Host cell factor 2 (Hcfc2) in Rattus norvegicus

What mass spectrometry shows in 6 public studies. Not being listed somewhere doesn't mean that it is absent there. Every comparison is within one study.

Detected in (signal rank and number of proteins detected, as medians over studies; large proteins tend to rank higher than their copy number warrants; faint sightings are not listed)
• spermatocytes [no. 1300 of 4300 (1 study)]
• spleen [no. 1600 of 2600 (1 study)]
• spermatids [no. 2000 of 4200 (1 study)]
• INS-1E cells [no. 3300 of 10000 (1 study)]
• bone marrow mesenchymal stromal cells [no. 3800 of 7300 (1 study)]
• kidney tubules [no. 3800 of 5900 (1 study)]
• glomerulus [no. 4100 of 6200 (1 study)]
• primitive heart tube [no. 5000 of 7100 (1 study)]

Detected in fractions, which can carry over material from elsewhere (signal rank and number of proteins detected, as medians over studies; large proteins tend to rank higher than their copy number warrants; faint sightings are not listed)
• INS-1E cells, membranes [no. 1800 of 9300 (1 study)]
• INS-1E cells, nucleus [no. 2000 of 9300 (1 study)]

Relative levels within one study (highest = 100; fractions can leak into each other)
• fractions of INS-1E cells: nucleus 100, membranes 89, whole 41, cytoplasm 20

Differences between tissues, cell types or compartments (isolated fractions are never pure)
• cytoplasm vs total lysate — Rattus norvegicus INS-1E cells — 2.9× lower (n=3)
• membrane fraction vs total lysate — Rattus norvegicus INS-1E cells — 1.8× higher (n=3)
• nucleus vs total lysate — Rattus norvegicus INS-1E cells — 2.2× higher (n=3)